**ANTXR1 (ANTXR cell adhesion molecule 1), Sus scrofa [F1SPM5]**

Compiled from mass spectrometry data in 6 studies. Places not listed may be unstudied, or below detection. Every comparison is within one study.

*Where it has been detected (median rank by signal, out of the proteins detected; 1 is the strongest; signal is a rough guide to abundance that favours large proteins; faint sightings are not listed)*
blood plasma; no. 700 of 1000 (1 study)
artery; no. 1400 of 2100 (1 study)
granulosa cells; no. 2000 of 3700 (2 studies, 1000 to 2900)
endometrium; no. 3100 of 5100 (1 study)
anterior pituitary cells; no. 4400 of 6400 (1 study)